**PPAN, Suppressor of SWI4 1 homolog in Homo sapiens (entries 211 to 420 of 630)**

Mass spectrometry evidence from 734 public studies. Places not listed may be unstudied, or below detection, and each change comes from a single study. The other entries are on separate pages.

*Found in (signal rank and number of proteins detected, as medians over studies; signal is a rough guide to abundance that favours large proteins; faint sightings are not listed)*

- HaCaT cells — rank 2700 of 7100 (4 studies, 1400 to 2800)
- luminal progenitor cells — rank 2500 of 5800 (1 study)
- ML-2 cells — rank 2500 of 5800 (1 study)
- NCH82 cells — rank 1600 of 2600 (1 study)
- 2102Ep cells — rank 1800 of 3200 (1 study)
- CHLA-266 cells — rank 1700 of 2700 (1 study)
- WM239A cells — rank 2800 of 7200 (1 study)
- Ishikawa cells — rank 2700 of 6800 (1 study)
- Caco-2 cells — rank 2500 of 6000 (4 studies, 1700 to 3700)
- CuFi-5 cells — rank 2000 of 3700 (1 study)
- iPSC-derived midbrain progenitor cells — rank 2700 of 6700 (1 study)
- BT-549 cells — rank 2700 of 7000 (3 studies, 2200 to 3400)
- NCI-H1568 cells — rank 2800 of 7200 (1 study)
- T cells — rank 2100 of 4200 (4 studies, 1100 to 3100)
- NT2-D1 cells — rank 2300 of 4800 (1 study)
- H1792 cells — rank 1800 of 2900 (1 study)
- BT-474 cells — rank 2500 of 5800 (4 studies, 1100 to 3100)
- fibroblasts (Homo sapiens with human cytomegalovirus) — rank 2700 of 6600 (1 study)
- OV81.2 cells — rank 2800 of 7200 (1 study)
- H441 cells — rank 2900 of 7600 (3 studies, 360 to 4400)
- HFF-1 cells (Homo sapiens with Human betaherpesvirus 5) — rank 2400 of 5100 (1 study)
- HBEC3-KT cells — rank 2300 of 4600 (1 study)
- DLD-1 cells — rank 2300 of 4600 (7 studies, 1500 to 3100)
- PL-21 cells — rank 2500 of 5700 (1 study)
- brainstem organoids — rank 1800 of 3000 (1 study)
- epithelial cells — rank 1800 of 2900 (1 study)
- MOLT-4 cells — rank 2500 of 5600 (2 studies, 2200 to 2800)
- PEER cells — rank 1900 of 3400 (1 study)
- DU145 cells — rank 2600 of 6200 (2 studies, 2200 to 3000)
- MM.1S cells — rank 2500 of 5600 (8 studies, middle half 1800 to 2800)
- CCRF-CEM cells — rank 2000 of 3600 (1 study)
- pancreatic cancer cells — rank 2700 of 6300 (3 studies, 920 to 2700)
- HPNE cells — rank 2400 of 4900 (1 study)
- urothelial tumoroids — rank 2100 of 3800 (1 study)
- iPSC-derived astrocytes — rank 2800 of 6800 (3 studies, 1500 to 4200)
- Ewing sarcoma xenograft tumors (Homo sapiens with Mus musculus) — rank 2500 of 5600 (1 study)
- MelJuSo cells — rank 2400 of 5000 (2 studies, 2000 to 2800)
- HT-1080 cells — rank 2300 of 4600 (4 studies, 1200 to 3400)
- HepG2 cells — rank 2900 of 7400 (12 studies, middle half 2700 to 3100)
- mesenchymal stem cells — rank 2800 of 6900 (2 studies, 2700 to 3000)
- TEX cells — rank 2800 of 6800 (1 study)
- OCI-AML3 cells — rank 2300 of 4300 (3 studies, 2200 to 2900)
- TT cells — rank 3100 of 8100 (1 study)
- umbilical vein endothelial cells — rank 2600 of 5900 (3 studies, 1400 to 3600)
- Patu-T cells — rank 1800 of 2800 (1 study)
- MOLM-13 cells — rank 2600 of 5800 (3 studies, 2100 to 2700)
- Expi293F cells — rank 2000 of 3400 (1 study)
- A2780 cells — rank 3000 of 7600 (2 studies, 2500 to 3600)
- A549-ACE2 cells — rank 2600 of 5400 (2 studies, 1800 to 3300)
- iPSC-derived neurons — rank 2800 of 6300 (2 studies, 2100 to 3500)
- A549 cells — rank 2800 of 6400 (22 studies, middle half 2100 to 3100)
- kidney tubular epithelial cells — rank 3400 of 9200 (1 study)
- HLE-B3 cells — rank 2400 of 4600 (1 study)
- OCI cells — rank 1900 of 2900 (1 study)
- C-28/I2 cells — rank 2200 of 3800 (1 study)
- A549-ACE2 cells (Homo sapiens with Severe acute respiratory syndrome coronavirus 2) — rank 2600 of 5400 (2 studies, 1900 to 3300)
- A549 cells (Homo sapiens with Severe acute respiratory syndrome coronavirus 2) — rank 2700 of 6000 (2 studies, 1600 to 3800)
- THP-1 cells (Homo sapiens with Semliki Forest virus) — rank 2500 of 4900 (1 study)
- Mast97 cells — rank 3300 of 8700 (1 study)
- U-87 MG cells — rank 3100 of 7900 (2 studies, 2700 to 3600)
- colon organoids — rank 3100 of 7500 (1 study)
- MCF7 and T47D cells — rank 3100 of 7400 (1 study)
- LS174T cells — rank 2400 of 4700 (2 studies, 2300 to 2600)
- low-grade serous ovarian carcinoma cell lines — rank 2600 of 5500 (1 study)
- EOL-1 cells — rank 2700 of 5900 (1 study)
- SUP-T1 cells — rank 2000 of 3100 (1 study)
- glioma stem cells — rank 3300 of 8500 (2 studies, 3200 to 3400)
- D283 Med cells — rank 3500 of 9600 (1 study)
- U2OS cells — rank 2900 of 6700 (11 studies, middle half 2200 to 3500)
- EGI-1 cells — rank 2700 of 5800 (1 study)
- LPS141 cells — rank 2900 of 6600 (1 study)
- SW480 cells — rank 3000 of 6900 (7 studies, 1500 to 4200)
- hematopoietic stem cells — rank 2100 of 3500 (1 study)
- N/TERT keratinocytes — rank 2500 of 4700 (1 study)
- HPB-ALL cells — rank 2100 of 3200 (1 study)
- ERα-CALUX cells — rank 2500 of 4700 (1 study)
- AGS cells — rank 2700 of 5300 (3 studies, 2600 to 3900)
- bone marrow mesenchymal stem cells — rank 2300 of 4000 (1 study)
- C3A cells — rank 2200 of 3400 (1 study)
- Caki-1 cells — rank 2200 of 3400 (1 study)
- lymphoma cell lines — rank 3600 of 9100 (1 study)
- KBM-7 cells — rank 3300 of 7500 (1 study)
- HUVEC — rank 3300 of 7500 (4 studies, 3000 to 4000)
- MOLT-16 cells — rank 2200 of 3400 (1 study)
- SiHa cells (Homo sapiens with Human papillomavirus type 16) — rank 2400 of 3900 (1 study)
- melanoma — rank 3200 of 7300 (1 study)
- A549-hACE2 cells (Homo sapiens with Severe acute respiratory syndrome coronavirus 2) — rank 3100 of 6700 (1 study)
- SW1990 cells — rank 3200 of 7000 (1 study)
- A-498 cells — rank 2800 of 5300 (2 studies, 2300 to 3300)
- bone marrow plasma cells — rank 2900 of 5900 (1 study)
- peripheral blood AML blasts — rank 2800 of 5500 (1 study)
- OMM2.5 cells — rank 2200 of 3400 (1 study)
- P12-ICHIKAWA cells — rank 2200 of 3300 (1 study)
- T47D cells — rank 2900 of 5700 (4 studies, 1200 to 3300)
- neural stem cells — rank 3500 of 8400 (2 studies, 3500 to 3600)
- bladder cancer cell lines — rank 2700 of 4900 (1 study)
- HFF-1 cells — rank 3300 of 7200 (2 studies, 2600 to 3900)
- iPSC-derived macrophages — rank 3700 of 9100 (1 study)
- H9 embryonic stem cells — rank 2600 of 4600 (1 study)
- brain endothelial cells — rank 3600 of 8500 (1 study)
- WPMY-1 cells — rank 2100 of 3100 (1 study)
- VCaP cells — rank 3100 of 6300 (2 studies, 2700 to 3400)
- Ramos cells — rank 2900 of 5500 (4 studies, 2000 to 4600)
- iPSC-derived endothelial cells — rank 3200 of 6700 (1 study)
- HMC3 cells — rank 3500 of 8100 (2 studies, 3300 to 3700)
- A431/CCKBR cells — rank 2300 of 3500 (1 study)
- lung — rank 3700 of 8800 (1 study)
- iPSC-derived cardiomyocyte differentiation culture — rank 2600 of 4400 (1 study)
- H4 cells — rank 2800 of 5100 (1 study)
- A549-hACE2 cells — rank 3200 of 6700 (1 study)
- urothelial tumor cells — rank 2400 of 3700 (1 study)
- kidney endothelial cells — rank 3600 of 8500 (1 study)
- HSB-2 cells — rank 2300 of 3300 (1 study)
- dermal microvascular endothelial cells — rank 3300 of 6700 (2 studies, 2900 to 3600)
- aortic endothelial cells — rank 3700 of 8600 (1 study)
- CD4+ CAR-T cells — rank 2900 of 5100 (1 study)
- ChiPS4 cells — rank 2500 of 3900 (1 study)
- HPAF-II cells — rank 2800 of 4900 (1 study)
- SK-N-SH cells (Homo sapiens with Severe acute respiratory syndrome coronavirus 2) — rank 2700 of 4600 (1 study)
- GAMG cells — rank 3500 of 7400 (1 study)
- hepatic stellate cells — rank 3300 of 6400 (1 study)
- iPSC-derived cardiomyocytes — rank 3300 of 6500 (3 studies, 3000 to 4100)
- exocrine pancreas parenchyma — rank 3200 of 5900 (1 study)
- lung endothelial cells — rank 3800 of 8500 (1 study)
- keratinocytes — rank 2900 of 4900 (1 study)
- telencephalic organoids — rank 3200 of 5900 (1 study)
- THP-1 macrophages (Homo sapiens with Vaccinia virus) — rank 3500 of 7200 (1 study)
- differentiated neural progenitor cells — rank 3200 of 5900 (1 study)
- OPM-2 cells — rank 3800 of 8100 (1 study)
- skin fibroblasts — rank 3200 of 5700 (3 studies, 2600 to 5700)
- LP-1 cells — rank 3800 of 8100 (1 study)
- SNU-387 cells — rank 3300 of 6300 (2 studies, 2500 to 4200)
- KM12C cells — rank 3500 of 6800 (1 study)
- ovarian carcinoma — rank 2800 of 4400 (1 study)
- ovarian clear cell carcinoma cells — rank 3300 of 6100 (1 study)
- dermal fibroblasts — rank 3300 of 6200 (2 studies, 3000 to 3700)
- metastatic pancreatic ductal adenocarcinoma tumor — rank 3600 of 7000 (1 study)
- colorectal cancer organoids — rank 3400 of 6300 (2 studies, 2900 to 3900)
- granulosa cells — rank 2900 of 4600 (1 study)
- pancreatic stroma — rank 3100 of 5300 (1 study)
- KM12SM cells — rank 3500 of 6700 (1 study)
- CD34+ hematopoietic stem/progenitor cells — rank 3600 of 7000 (1 study)
- oral squamous cell carcinoma — rank 2900 of 4600 (1 study)
- SK-OV-3 cells — rank 2700 of 3900 (1 study)
- lentoid bodies — rank 4100 of 8700 (1 study)
- THP-1 macrophages — rank 3300 of 5500 (5 studies, 2500 to 3500)
- organotypic epidermis — rank 3600 of 6700 (1 study)
- prostate cancer organoids — rank 3700 of 7100 (1 study)
- CD8+ CAR-T cells — rank 3500 of 6400 (1 study)
- blood outgrowth endothelial cells — rank 4000 of 8300 (1 study)
- peripheral blood mononuclear cells — rank 3500 of 6100 (2 studies, 3000 to 3900)
- cerebral organoids — rank 3900 of 7500 (3 studies, 3400 to 4600)
- liver endothelial cells — rank 4100 of 8400 (1 study)
- stem cell-derived islets — rank 3100 of 4700 (1 study)
- HCCLM3 cells — rank 3400 of 5800 (1 study)
- breast tumor — rank 3400 of 5700 (2 studies, 2700 to 4000)
- hepatocytes — rank 3200 of 5100 (3 studies, 2200 to 3500)
- ARPE-19 cells — rank 3600 of 6600 (2 studies, 3400 to 3900)
- pericytes — rank 3600 of 6500 (1 study)
- patient-derived tumoroids — rank 3700 of 6600 (1 study)
- A549-ACE2 cells (Homo sapiens with Severe acute respiratory syndrome-related coronavirus) — rank 3400 of 5700 (1 study)
- peripheral blood leukemia cells — rank 3400 of 5600 (3 studies, 3000 to 3700)
- iPSC-derived myoblasts — rank 3500 of 5700 (1 study)
- memory T cells — rank 3400 of 5500 (1 study)
- iPSC-derived neural cells — rank 4200 of 8300 (1 study)
- induced neurons — rank 4000 of 7600 (3 studies, 1900 to 4900)
- endothelial colony forming cells — rank 4200 of 8300 (1 study)
- choroid plexus organoids — rank 3700 of 6300 (1 study)
- cardiac endothelial cells — rank 4300 of 8400 (1 study)
- enteroids — rank 3700 of 6300 (1 study)
- BJ-5ta cells — rank 3700 of 6400 (1 study)
- EBC-1 cells — rank 3900 of 7100 (1 study)
- OVSAHO cells — rank 3300 of 5000 (1 study)
- pancreatic neuroendocrine neoplasm — rank 4000 of 7000 (1 study)
- ovarian tumor — rank 4300 of 8100 (2 studies, 3300 to 5200)
- double-positive cells — rank 3600 of 5800 (1 study)
- pancreas — rank 3800 of 6200 (1 study)
- colorectal tumor — rank 4800 of 10000 (1 study)
- retinal pigment epithelium — rank 4100 of 7100 (1 study)
- iPSC-derived retinal pigment epithelium — rank 4200 of 7600 (1 study)
- naive T cells — rank 3600 of 5400 (1 study)
- hTERT RPE-1 cells — rank 4300 of 7800 (2 studies, 3700 to 5000)
- DKFZ-BT40 cells — rank 3700 of 5600 (1 study)
- HFFF-TERT fibroblasts (Homo sapiens with human cytomegalovirus) — rank 3800 of 5800 (1 study)
- neurons — rank 3800 of 5800 (1 study)
- medulloblastoma — rank 4500 of 8200 (1 study)
- astrocytes (Homo sapiens with Human immunodeficiency virus 1 with Severe acute respiratory syndrome coronavirus 2) — rank 3800 of 5600 (1 study)
- pericytes (Homo sapiens with Human immunodeficiency virus 1 with Severe acute respiratory syndrome coronavirus 2) — rank 4100 of 6500 (1 study)
- medulloblastoma tumor — rank 4600 of 8300 (1 study)
- skin tumor — rank 4100 of 6500 (1 study)
- pericytes (Homo sapiens with Severe acute respiratory syndrome coronavirus 2) — rank 4100 of 6500 (1 study)
- pleura — rank 3900 of 5500 (1 study)
- skin organoid epidermis — rank 4400 of 7100 (1 study)
- leukemic stem/progenitor cells — rank 4700 of 7800 (1 study)
- liver metastasis — rank 4500 of 7000 (1 study)
- iPSC-derived dopaminergic neurons — rank 5000 of 8800 (1 study)
- mobilized peripheral blood CD34+ cells — rank 4900 of 8300 (1 study)
- cancer-associated fibroblasts — rank 4300 of 6400 (1 study)
- placenta barrier model — rank 4500 of 7000 (1 study)
- microglia — rank 4600 of 7200 (1 study)
- midbrain organoids — rank 4300 of 6300 (1 study)
- jejunal enteroids — rank 4500 of 6700 (1 study)
- iPSC-derived microglia — rank 4400 of 6500 (1 study)
- pancreatic tumor — rank 4900 of 7600 (1 study)
- cholangiocytes — rank 4900 of 7500 (1 study)
- OECM-1 cells — rank 4700 of 6700 (1 study)
- hESC-derived organoids — rank 4800 of 7200 (1 study)
- fibroblasts (Homo sapiens with Murine respirovirus) — rank 5000 of 7300 (1 study)
- articular chondrocytes — rank 5000 of 7200 (1 study)
- iPSC-derived neuronal cells — rank 5200 of 7600 (1 study)